## Rattus norvegicus Cpt2 Carnitine O-palmitoyltransferase 2, mitochondrial [P18886]

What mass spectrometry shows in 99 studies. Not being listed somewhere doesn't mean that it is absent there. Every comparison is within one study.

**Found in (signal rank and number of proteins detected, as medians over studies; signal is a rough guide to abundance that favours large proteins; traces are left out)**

spermatocytes: rank 90 of 4300 (1 study)
left ventricle: rank 110 of 5400 (1 study)
spermatids: rank 110 of 4200 (1 study)
right ventricle: rank 120 of 3200 (2 studies, 91 to 140)
heart left ventricle: rank 130 of 3300 (5 studies, 66 to 180)
heart ventricle: rank 110 of 2100 (1 study)
right atrium: rank 220 of 5700 (1 study)
left atrium: rank 240 of 5600 (1 study)
heart: rank 160 of 2100 (14 studies, middle half 120 to 210)
Sertoli cells: rank 340 of 4400 (1 study)
atrial cardiomyocytes: rank 360 of 4400 (1 study)
INS-1E cells: rank 560 of 6300 (2 studies, 530 to 600)
liver: rank 430 of 3000 (14 studies, middle half 350 to 480)
kidney tubules: rank 600 of 5900 (1 study)
testis: rank 440 of 3000 (4 studies, 380 to 500)
INS-1 cells: rank 570 of 5000 (1 study)
cardiomyocytes: rank 500 of 3500 (4 studies, 180 to 1000)
cardiomyocyte-neuron co-culture: rank 440 of 2500 (1 study)
muscle: rank 340 of 1400 (1 study)
plantaris muscle: rank 340 of 1100 (1 study)
neurointermediate lobe of pituitary: rank 890 of 7400 (2 studies, 590 to 1200)
tibialis anterior muscle: rank 280 of 640 (1 study)
INS-1 832/13 cells: rank 640 of 3200 (1 study)
R28 cells: rank 760 of 4200 (1 study)
primary hepatocytes: rank 550 of 2200 (1 study)
liver microtissues: rank 370 of 880 (1 study)
prostate: rank 770 of 3900 (1 study)
skeletal muscle: rank 630 of 2600 (2 studies, 450 to 820)
glomerulus: rank 1000 of 6200 (1 study)
kidney: rank 930 of 4000 (6 studies, 740 to 1200)
cerebellar white matter: rank 1100 of 4900 (1 study)
ovary: rank 780 of 2400 (1 study)
cerebellum molecular layer: rank 1200 of 5100 (1 study)
NR8383 cells: rank 1000 of 3700 (2 studies, 760 to 1300)
NR8383 macrophages: rank 650 of 1300 (1 study)
spinal cord: rank 1400 of 5500 (4 studies, 1200 to 2500)
cochlea: rank 900 of 2000 (1 study)
lateral septum: rank 1300 of 3800 (1 study)
trigeminal ganglion: rank 1500 of 4800 (1 study)
bone marrow mesenchymal stromal cells: rank 1800 of 7300 (1 study)
medial prefrontal cortex: rank 1500 of 4500 (1 study)
colon: rank 960 of 1800 (1 study)
submandibular gland: rank 1600 of 4700 (1 study)
frontal cortex: rank 1800 of 5800 (2 studies, 1700 to 1900)
lung: rank 1700 of 5100 (3 studies, 1500 to 1900)
RCS cells: rank 1500 of 3400 (1 study)
cerebral cortex: rank 1600 of 3900 (1 study)
heart primordium: rank 2200 of 7200 (1 study)
oligodendrocyte precursor cells: rank 1600 of 3400 (1 study)
primitive heart tube: rank 2300 of 7100 (1 study)
brain: rank 1600 of 3200 (7 studies, 500 to 1900)
cardiac fibroblasts: rank 1500 of 2800 (1 study)
hippocampus: rank 2300 of 5000 (6 studies, 980 to 2700)
thymus: rank 2000 of 3800 (1 study)
astrocytes: rank 2000 of 3700 (1 study)
cortical neurons: rank 2300 of 4700 (1 study)
PC12 cells: rank 2400 of 3900 (1 study)
nucleus accumbens: rank 3000 of 5900 (2 studies, 1700 to 4300)
medial amygdala: rank 2700 of 4500 (1 study)
cultured neuronal cells: rank 3200 of 6300 (1 study)

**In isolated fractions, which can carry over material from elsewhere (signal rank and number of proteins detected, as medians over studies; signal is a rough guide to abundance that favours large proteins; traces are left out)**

heart, mitochondria: rank 49 of 790 (1 study)
right ventricle, mitochondria: rank 120 of 2500 (1 study)
INS-1E cells, membranes: rank 390 of 9300 (1 study)
cardiomyocytes, membranes and myofilaments: rank 250 of 1500 (1 study)
spermatids, manchette: rank 490 of 1700 (1 study)
INS-1E cells, nucleus: rank 1600 of 9300 (1 study)
hippocampus, synaptoneurosomes: rank 1000 of 3800 (1 study)
frontal cortex, synaptosomes: rank 1600 of 6700 (1 study)

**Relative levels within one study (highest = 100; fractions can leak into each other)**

right ventricle 100, left ventricle 90, right atrium 29, left atrium 23
heart 100, liver 38, skeletal muscle 31, testis 30, down to spleen 2
testis 100, skeletal muscle 53, kidney 49, lung 18
testis 100, liver 93, kidney 49, brain 25
fractions of INS-1E cells: membranes 100, whole 72, nucleus 29, cytoplasm 1

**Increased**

membrane-enriched fraction of rat L6 myoblast cell line differentiated into myotubes; 3 days of differentiation vs undifferentiated myoblasts: 1.4× (n=3)
membrane-enriched fraction of rat L6 myoblast cell line differentiated into myotubes; 7-day myotubes vs undifferentiated myoblasts: 2× (n=3)

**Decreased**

heart tissue of rats; myocardial infarction vs sham operation, 15 days after operation: 1.5× (n=3)
heart tissue of rats; 15 days vs day of myocardial infarction, untreated: 1.7× (n=3)
neonatal rat ventricular myocytes in culture; Tbx18 transduction vs GFP transduction: 1.3× (n=5)

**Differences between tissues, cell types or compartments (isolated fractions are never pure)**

Rattus norvegicus; brain vs liver: 4.1× lower (n=3)
Rattus norvegicus; cardiac fibroblasts vs cardiomyocytes: 3.9× lower (n=3)
Rattus norvegicus INS-1E cells; cytoplasm vs total lysate: 76× lower (n=3)
Rattus norvegicus INS-1E cells; nucleus vs total lysate: 2.6× lower (n=3)
Rattus norvegicus; kidney vs lung: 3.8× higher (n=8, technical repeats)
Rattus norvegicus; kidney vs liver: 2.2× lower (n=3)
Rattus norvegicus; tubules vs glomeruli, after ex vivo perifusion: 2.4× higher (n=3)
heart tissue of rats; left atrium vs left ventricle: 3.8× lower (n=3)
Rattus norvegicus; liver vs brain: 10× higher (n=8, technical repeats)
Rattus norvegicus; lung vs kidney: 2.9× lower (n=4)
heart tissue of rats; right atrium vs right ventricle: 3.4× lower (n=3)
Rattus norvegicus; skeletal muscle vs heart: 2.7× lower (n=8, technical repeats)
Rattus norvegicus; testis vs kidney: 2× higher (n=4)